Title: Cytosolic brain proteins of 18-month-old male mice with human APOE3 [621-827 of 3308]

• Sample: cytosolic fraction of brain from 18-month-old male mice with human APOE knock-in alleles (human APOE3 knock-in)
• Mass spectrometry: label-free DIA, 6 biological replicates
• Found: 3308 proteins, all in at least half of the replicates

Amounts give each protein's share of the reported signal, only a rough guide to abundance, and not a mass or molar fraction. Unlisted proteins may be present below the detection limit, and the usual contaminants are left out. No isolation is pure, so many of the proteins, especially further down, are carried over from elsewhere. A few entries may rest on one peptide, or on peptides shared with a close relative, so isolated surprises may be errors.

• Large ribosomal subunit protein uL1 (Rpl10a)  230 ppm, annotated in: cytoplasm
• Large ribosomal subunit protein eL36 (Rpl36)  230 ppm, annotated in: cytoplasm and cytosol
• T-complex protein 1 subunit epsilon (Cct5)  230 ppm, annotated in: cytoplasm and cytoskeleton
• AP2-associated protein kinase 1 (Aak1)  230 ppm, annotated in: cell membrane and membrane
• Protein transport protein Sec23A (Sec23a)  230 ppm, annotated in: cytoplasmic vesicle and copii-coated vesicle membrane
• Talin-2 (Tln2)  230 ppm, annotated in: cytoplasm and cell junction
• Mannose-6-phosphate isomerase (Mpi)  230 ppm, annotated in: cytoplasm
• COP9 signalosome complex subunit 8 (Cops8)  230 ppm, annotated in: cytoplasm and nucleus
• Small ribosomal subunit protein eS4 (Rps4x)  230 ppm, annotated in: cytoplasm and nucleus
• Biliverdin reductase A (Blvra)  230 ppm, annotated in: cytoplasm and cytosol
• RNA-binding protein EWS (Ewsr1)  230 ppm, annotated in: nucleus and cytoplasm
• Large ribosomal subunit protein uL14 (Rpl23)  230 ppm, annotated in: cytoplasm
• V-type proton ATPase subunit D (Atp6v1d)  230 ppm, annotated in: membrane and cytoplasmic vesicle
• Ribonuclease inhibitor (Rnh1)  230 ppm, annotated in: cytoplasm and nucleus
• Regulator of G-protein signaling 14 (Rgs14)  230 ppm, annotated in: nucleus and pml body
• Serine/arginine-rich splicing factor 2 (Srsf2)  230 ppm, annotated in: nucleus and nucleoplasm
• Cystatin-B (Cstb)  230 ppm, annotated in: cytoplasm
• Protein PALS2 (Pals2)  230 ppm, annotated in: membrane
• ADP/ATP translocase 1 (Slc25a4)  230 ppm, annotated in: mitochondrion and membrane
• Translationally-controlled tumor protein (Tpt1)  230 ppm, annotated in: cytoplasm
• NmrA-like family domain-containing protein 1 (Nmral1)  230 ppm, annotated in: cytoplasm and perinuclear region
• Proteasome subunit alpha type-2 (Psma2)  230 ppm, annotated in: cytoplasm and nucleus
• Transcriptional regulator protein Pur-beta (Purb)  230 ppm, annotated in: nucleus
• Tubulin-folding cofactor B (Tbcb)  230 ppm, annotated in: cytoplasm and cytoskeleton
• GMP synthase [glutamine-hydrolyzing] (Gmps)  230 ppm, annotated in: cytoplasm and cytosol
• Ubiquilin-2 (Ubqln2)  230 ppm, annotated in: cytoplasm and nucleus
• Bifunctional glutamate/proline--tRNA ligase (Eprs1)  230 ppm, annotated in: cytoplasm and cytosol
• Spectrin alpha chain, non-erythrocytic 1 (Sptan1)  230 ppm, annotated in: cytoplasm and cytoskeleton
• Guanine nucleotide-binding protein G(I)/G(S)/G(T) subunit beta-2 (Gnb2)  230 ppm, annotated in: cytoplasm and perinuclear region
• Apolipoprotein A-I (Apoa1)  230 ppm, annotated in: secreted
• Pregnancy zone protein (Pzp)  230 ppm, annotated in: secreted
• RNA-binding protein FXR2 (Fxr2)  230 ppm, annotated in: cytoplasm and cytoplasmic ribonucleoprotein granule
• Large ribosomal subunit protein uL10 (Rplp0)  230 ppm, annotated in: nucleus and cytoplasm
• Ubiquitin-conjugating enzyme E2 D2B (Ube2d2b)  230 ppm, seen in 3 of 6
• Protein disulfide-isomerase A6 (Pdia6)  230 ppm, annotated in: endoplasmic reticulum and cell membrane
• Cytochrome c oxidase subunit 2 (Mtco2)  220 ppm, annotated in: mitochondrion
• 26S proteasome non-ATPase regulatory subunit 5 (Psmd5)  220 ppm
• NADP-dependent malic enzyme (Me1)  220 ppm, annotated in: cytoplasm
• MAGUK p55 subfamily member 2 (Mpp2)  220 ppm, annotated in: cell projection and dendrite
• Rho GTPase-activating protein 1 (Arhgap1)  220 ppm, annotated in: cytoplasm
• Sodium- and chloride-dependent GABA transporter 3 (Slc6a11)  220 ppm, annotated in: cell membrane
• Sorting nexin-1 (Snx1)  220 ppm, annotated in: endosome membrane and Golgi
• 6-phosphogluconate dehydrogenase, decarboxylating (Pgd)  220 ppm, annotated in: cytoplasm
• 26S proteasome regulatory subunit 8 (Psmc5)  220 ppm, annotated in: cytoplasm and nucleus
• Ras-related protein Rab-2A (Rab2a)  220 ppm, annotated in: endoplasmic reticulum and melanosome
• Oxaloacetate tautomerase Fahd2a, mitochondrial (Fahd2a)  220 ppm, annotated in: mitochondrion
• Oxysterol-binding protein-related protein 1 (Osbpl1a)  220 ppm, annotated in: late endosome
• Methionine adenosyltransferase 2 subunit beta (Mat2b)  220 ppm
• LanC-like protein 2 (Lancl2)  220 ppm, annotated in: nucleus and cytoplasm
• Xaa-Pro aminopeptidase 1 (Xpnpep1)  220 ppm, annotated in: cytoplasm and cytosol
• Adapter molecule crk (Crk)  220 ppm, annotated in: cytoplasm and cell membrane
• Nuclear transport factor 2 (Nutf2)  220 ppm, annotated in: cytoplasm and cytosol
• Acyl-protein thioesterase 2 (Lypla2)  220 ppm, annotated in: cytoplasm
• Cystatin-C (Cst3)  220 ppm, annotated in: secreted
• Septin-6 (Septin6)  220 ppm, annotated in: cytoplasm and cytoskeleton
• D-aminoacyl-tRNA deacylase 1 (Dtd1)  220 ppm, annotated in: nucleus and cytoplasm
• S-phase kinase-associated protein 1 (Skp1)  220 ppm
• Serine/threonine-protein phosphatase PP1-alpha catalytic subunit (Ppp1ca)  220 ppm, annotated in: cytoplasm and nucleus
• 3-hydroxyisobutyrate dehydrogenase, mitochondrial (Hibadh)  220 ppm, annotated in: mitochondrion
• AP-3 complex subunit beta-2 (Ap3b2)  210 ppm, annotated in: cytoplasmic vesicle and clathrin-coated vesicle membrane
• Phosphoribosylformylglycinamidine synthase (Pfas)  210 ppm, annotated in: cytoplasm
• Methionine--tRNA ligase, cytoplasmic (Mars1)  210 ppm, annotated in: cytoplasm and cytosol
• Large ribosomal subunit protein uL13 (Rpl13a)  210 ppm, annotated in: cytoplasm
• Aflatoxin B1 aldehyde reductase member 2 (Akr7a2)  210 ppm, annotated in: mitochondrion and Golgi
• Small ribosomal subunit protein eS19 (Rps19)  210 ppm, annotated in: cytoplasm and nucleus
• AP-1 complex subunit mu-1 (Ap1m1)  210 ppm, annotated in: Golgi and cytoplasmic vesicle
• Hypoxia up-regulated protein 1 (Hyou1)  210 ppm, annotated in: endoplasmic reticulum
• Eukaryotic translation initiation factor 4H (Eif4h)  210 ppm, annotated in: cytoplasm and perinuclear region
• Hyaluronan and proteoglycan link protein 1 (Hapln1)  210 ppm, annotated in: secreted and extracellular space
• Enoyl-CoA delta isomerase 1, mitochondrial (Eci1)  210 ppm, annotated in: mitochondrion
• Dynein light chain roadblock-type 1 (Dynlrb1)  210 ppm, annotated in: cytoplasm and cytoskeleton
• Large ribosomal subunit protein uL6 (Rpl9)  210 ppm, annotated in: cytoplasm
• V-type proton ATPase subunit F (Atp6v1f)  210 ppm, annotated in: cytoplasmic vesicle and secretory vesicle
• Peptidyl-prolyl cis-trans isomerase FKBP4 (Fkbp4)  210 ppm, annotated in: cytoplasm and cytosol
• Hexokinase-2 (Hk2)  210 ppm, annotated in: mitochondrion and cytoplasm
• Casein kinase II subunit alpha (Csnk2a1)  210 ppm, annotated in: nucleus
• DmX-like protein 2 (Dmxl2)  210 ppm, annotated in: cytoplasmic vesicle and secretory vesicle
• Coronin-1B (Coro1b)  210 ppm, annotated in: cytoplasm and cytoskeleton
• Adenylosuccinate synthetase isozyme 1 (Adss1)  210 ppm, annotated in: cytoplasm and membrane
• 3'(2'),5'-bisphosphate nucleotidase 1 (Bpnt1)  210 ppm
• Bifunctional phosphoribosylaminoimidazole carboxylase/phosphoribosylaminoimidazole succinocarboxamide synthetase (Paics)  210 ppm
• Bifunctional epoxide hydrolase 2 (Ephx2)  210 ppm, annotated in: cytoplasm and peroxisome
• Heterogeneous nuclear ribonucleoprotein A/B (Hnrnpab)  200 ppm, annotated in: nucleus and cytoplasm
• Serine/threonine-protein kinase DCLK1 (Dclk1)  200 ppm
• Diacylglycerol kinase beta (Dgkb)  200 ppm, annotated in: postsynaptic cell membrane and cell membrane
• Aminoacyl tRNA synthase complex-interacting multifunctional protein 1 (Aimp1)  200 ppm, annotated in: nucleus and cytoplasm
• Ubiquitin-conjugating enzyme E2 D3 (Ube2d3)  200 ppm, seen in 3 of 6, annotated in: cell membrane and endosome membrane
• Annexin A7 (Anxa7)  200 ppm
• Endonuclease domain-containing 1 protein (Endod1)  200 ppm, annotated in: secreted
• Dematin (Dmtn)  200 ppm, annotated in: cytoplasm and cytosol
• Small ribosomal subunit protein eS28 (Rps28)  200 ppm, annotated in: cytoplasm and cytosol
• Histidine--tRNA ligase, cytoplasmic (Hars1)  200 ppm, annotated in: cytoplasm
• Microtubule-associated protein 4 (Map4)  200 ppm, annotated in: cytoplasm and cytoskeleton
• Calpain small subunit 1 (Capns1)  200 ppm, annotated in: cytoplasm and cell membrane
• Clathrin light chain A (Clta)  200 ppm, annotated in: cytoplasmic vesicle membrane and membrane
• Myosin-10 (Myh10)  200 ppm, annotated in: cell projection and lamellipodium
• S-adenosylmethionine synthase isoform type-2 (Mat2a)  200 ppm
• Complement C1q subcomponent subunit B (C1qb)  200 ppm, annotated in: secreted and cell surface
• 1-phosphatidylinositol 4,5-bisphosphate phosphodiesterase beta-1 (Plcb1)  200 ppm, annotated in: nucleus and cytoplasm
• Large ribosomal subunit protein eL31 (Rpl31)  200 ppm, seen in 3 of 6, annotated in: cytoplasm
• Adenosine kinase (Adk)  200 ppm, annotated in: nucleus and cytoplasm
• Thimet oligopeptidase (Thop1)  200 ppm, annotated in: cytoplasm
• UV excision repair protein RAD23 homolog B (Rad23b)  200 ppm, annotated in: nucleus and cytoplasm
• Host cell factor 1 (Hcfc1)  200 ppm, annotated in: nucleus and cytoplasm
• Protein MAL2 (Mal2)  200 ppm, annotated in: cell membrane and apical cell membrane
• UDP-glucose:glycoprotein glucosyltransferase 1 (Uggt1)  200 ppm, annotated in: endoplasmic reticulum
• Protein SGT1 homolog (Sugt1)  200 ppm, annotated in: cytoplasm and nucleus
• Inorganic pyrophosphatase 2, mitochondrial (Ppa2)  200 ppm, annotated in: mitochondrion
• Ubiquitin carboxyl-terminal hydrolase isozyme L3 (Uchl3)  200 ppm, annotated in: cytoplasm
• Isovaleryl-CoA dehydrogenase, mitochondrial (Ivd)  200 ppm, annotated in: mitochondrion
• Eukaryotic translation initiation factor 3 subunit A (Eif3a)  200 ppm, annotated in: cytoplasm and cytoskeleton
• Large ribosomal subunit protein eL32 (Rpl32)  200 ppm, annotated in: cytoplasm
• Sarcoplasmic/endoplasmic reticulum calcium ATPase 2 (Atp2a2)  200 ppm, annotated in: endoplasmic reticulum and sarcoplasmic reticulum membrane
• Spectrin beta chain, non-erythrocytic 1 (Sptbn1)  200 ppm, annotated in: cytoplasm and cytoskeleton
• 26S proteasome non-ATPase regulatory subunit 9 (Psmd9)  200 ppm
• Nucleosome assembly protein 1-like 1 (Nap1l1)  200 ppm, annotated in: nucleus and cytoplasm
• 3-hydroxyacyl-CoA dehydrogenase type-2 (Hsd17b10)  200 ppm, annotated in: mitochondrion
• Ubiquitin-fold modifier 1 (Ufm1)  200 ppm, annotated in: nucleus and cytoplasm
• Histone H1.2 (H1-2)  200 ppm, annotated in: nucleus and chromosome
• Alpha-1-antitrypsin 1-5 (Serpina1e)  190 ppm, annotated in: secreted
• Ethylmalonyl-CoA decarboxylase (Echdc1)  190 ppm, annotated in: cytoplasm and cytosol
• Prolyl endopeptidase (Prep)  190 ppm, annotated in: cytoplasm
• Serine/arginine-rich splicing factor 5 (Srsf5)  190 ppm, annotated in: nucleus
• Cysteine and histidine-rich domain-containing protein 1 (Chordc1)  190 ppm
• Annexin A3 (Anxa3)  190 ppm
• Cortactin-binding protein 2 (Cttnbp2)  190 ppm, annotated in: cytoplasm and cell cortex
• COP9 signalosome complex subunit 3 (Cops3)  190 ppm, annotated in: cytoplasm and nucleus
• Serine/threonine-protein kinase BRSK1 (Brsk1)  190 ppm, annotated in: cytoplasm and nucleus
• Cofilin-2 (Cfl2)  190 ppm, annotated in: nucleus and cytoplasm
• Aspartyl aminopeptidase (Dnpep)  190 ppm, annotated in: cytoplasm
• Ran-binding protein 3 (Ranbp3)  190 ppm, annotated in: cytoplasm and nucleus
• 26S proteasome regulatory subunit 10B (Psmc6)  190 ppm, annotated in: cytoplasm and nucleus
• Band 4.1-like protein 2 (Epb41l2)  190 ppm, annotated in: cytoplasm and cytoskeleton
• Synaptic vesicle membrane protein VAT-1 homolog (Vat1)  190 ppm, annotated in: cytoplasm and mitochondrion
• Synaptotagmin-2 (Syt2)  190 ppm, annotated in: cytoplasmic vesicle and secretory vesicle
• Serine hydrolase BPHL (Bphl)  190 ppm, annotated in: mitochondrion
• PH and SEC7 domain-containing protein 3 (Psd3)  190 ppm, annotated in: cell membrane and cell projection
• Cytochrome b5 type B (Cyb5b)  190 ppm, annotated in: mitochondrion
• Large ribosomal subunit protein uL3 (Rpl3)  190 ppm, annotated in: nucleus and nucleolus
• Nascent polypeptide-associated complex subunit alpha, muscle-specific form (Naca)  190 ppm, annotated in: cytoplasm and nucleus
• Talin-1 (Tln1)  190 ppm, annotated in: cell projection and ruffle membrane
• Copine-4 (Cpne4)  190 ppm
• Protein NDRG4 (Ndrg4)  180 ppm, annotated in: cytoplasm and cytosol
• Liprin-alpha-3 (Ppfia3)  180 ppm, annotated in: cytoplasm and cytoplasmic vesicle
• Putative protein-lysine deacylase ABHD14B (Abhd14b)  180 ppm, annotated in: cytoplasm and nucleus
• Geranylgeranyl transferase type-2 subunit alpha (Rabggta)  180 ppm
• Eukaryotic translation initiation factor 3 subunit C (Eif3c)  180 ppm, annotated in: cytoplasm
• Hepatoma-derived growth factor-related protein 3 (Hdgfl3)  180 ppm, annotated in: nucleus
• Glutathione peroxidase 1 (Gpx1)  180 ppm, annotated in: cytoplasm and mitochondrion
• SEC14-like protein 2 (Sec14l2)  180 ppm, annotated in: cytoplasm and nucleus
• Cullin-5 (Cul5)  180 ppm, annotated in: nucleus
• Coronin-1C (Coro1c)  180 ppm, annotated in: cell membrane and cell projection
• Adenylosuccinate synthetase isozyme 2 (Adss2)  180 ppm, annotated in: cytoplasm and mitochondrion
• Solute carrier family 12 member 5 (Slc12a5)  180 ppm, annotated in: cell membrane and cell projection
• Serpin B6 (Serpinb6)  180 ppm, annotated in: cytoplasm
• Protein NipSnap homolog 2 (Nipsnap2)  180 ppm, annotated in: mitochondrion and cytoplasm
• Phosphoserine phosphatase (Psph)  180 ppm, annotated in: cytoplasm and cytosol
• Myosin light polypeptide 6 (Myl6)  180 ppm
• m7GpppX diphosphatase (Dcps)  180 ppm, annotated in: cytoplasm and nucleus
• Hepatoma-derived growth factor (Hdgf)  180 ppm, annotated in: nucleus and cytoplasm
• Nck-associated protein 1 (Nckap1)  180 ppm, annotated in: cell membrane and cell projection
• Isoleucine--tRNA ligase, cytoplasmic (Iars1)  180 ppm, annotated in: cytoplasm and cytosol
• GTP:AMP phosphotransferase AK3, mitochondrial (Ak3)  180 ppm, annotated in: mitochondrion
• Trifunctional enzyme subunit alpha, mitochondrial (Hadha)  180 ppm, annotated in: mitochondrion
• Peptidyl-prolyl cis-trans isomerase NIMA-interacting 1 (Pin1)  180 ppm, annotated in: nucleus and cytoplasm
• Ras-related protein Rab-3C (Rab3c)  180 ppm, annotated in: cell membrane
• Pyridoxal phosphate homeostasis protein (Plpbp)  180 ppm
• COP9 signalosome complex subunit 1 (Gps1)  180 ppm, annotated in: cytoplasm and nucleus
• Glutathione S-transferase LANCL1 (Lancl1)  180 ppm, annotated in: cytoplasm and cell membrane
• Large ribosomal subunit protein eL20 (Rpl18a)  180 ppm, annotated in: cytoplasm
• Sorbitol dehydrogenase (Sord)  180 ppm, annotated in: mitochondrion and cell projection
• Ferritin light chain 1 (Ftl1)  180 ppm, annotated in: cytoplasm and cytoplasmic vesicle
• BTB/POZ domain-containing protein KCTD12 (Kctd12)  180 ppm, annotated in: presynaptic cell membrane and postsynaptic cell membrane
• C-terminal-binding protein 1 (Ctbp1)  180 ppm, annotated in: cytoplasm and nucleus
• Small ribosomal subunit protein uS10 (Rps20)  180 ppm, annotated in: cytoplasm
• Enoyl-CoA hydratase, mitochondrial (Echs1)  180 ppm, annotated in: mitochondrion
• Peroxisome proliferator-activated receptor gamma coactivator-related protein 1 (Pprc1)  180 ppm, seen in 5 of 6, annotated in: nucleus
• Stromal membrane-associated protein 1 (Smap1)  180 ppm, annotated in: cell membrane
• Kinesin light chain 1 (Klc1)  170 ppm, annotated in: cell projection and growth cone
• Large ribosomal subunit protein uL18 (Rpl5)  170 ppm, annotated in: cytoplasm and nucleus
• Brain acid soluble protein 1 (Basp1)  170 ppm, annotated in: cell membrane and cell projection
• Serine/threonine-protein phosphatase 5 (Ppp5c)  170 ppm, annotated in: nucleus and cytoplasm
• Malignant T-cell-amplified sequence 1 (Mcts1)  170 ppm, annotated in: cytoplasm
• Hemoglobin subunit beta-2 (Hbb-b2)  170 ppm, seen in 4 of 6
• Disks large homolog 2 (Dlg2)  170 ppm, annotated in: cell membrane and postsynaptic density
• Abl interactor 2 (Abi2)  170 ppm, annotated in: cell projection and lamellipodium
• 26S proteasome non-ATPase regulatory subunit 3 (Psmd3)  170 ppm
• Regulator of G-protein signaling 6 (Rgs6)  170 ppm, annotated in: cytoplasm and cytosol
• ADP-ribosylation factor 5 (Arf5)  170 ppm, annotated in: Golgi and cytoplasm
• COP9 signalosome complex subunit 4 (Cops4)  170 ppm, annotated in: cytoplasm and nucleus
• Acylphosphatase-2 (Acyp2)  170 ppm
• Protein NipSnap homolog 1 (Nipsnap1)  170 ppm, annotated in: mitochondrion
• Glutamate decarboxylase 2 (Gad2)  170 ppm, annotated in: cytoplasm and cytosol
• Calcium-binding protein 39 (Cab39)  170 ppm, annotated in: cytoplasm
• Glutamate--cysteine ligase catalytic subunit (Gclc)  170 ppm
• AMP deaminase 2 (Ampd2)  170 ppm
• Adenylyltransferase and sulfurtransferase MOCS3 (Mocs3)  170 ppm, annotated in: cytoplasm and cytosol
• Programmed cell death protein 6 (Pdcd6)  170 ppm, annotated in: endoplasmic reticulum and cytoplasmic vesicle
• ADP-ribosylation factor 6 (Arf6)  170 ppm, annotated in: cytoplasm and cytosol
• Delta-aminolevulinic acid dehydratase (Alad)  170 ppm, annotated in: cytoplasm and cytosol
• Casein kinase II subunit beta (Csnk2b)  170 ppm, annotated in: nucleus
• Protein NDRG3 (Ndrg3)  170 ppm
• SH3-containing GRB2-like protein 3-interacting protein 1 (Sgip1)  170 ppm, annotated in: membrane and clathrin-coated pit
• Proteasome subunit beta type-3 (Psmb3)  170 ppm, annotated in: cytoplasm and nucleus
• Protein SET (Set)  170 ppm, annotated in: cytoplasm and cytosol
• Transcription intermediary factor 1-beta (Trim28)  170 ppm, annotated in: nucleus
• Dolichyl-diphosphooligosaccharide--protein glycosyltransferase subunit 1 (Rpn1)  170 ppm, annotated in: endoplasmic reticulum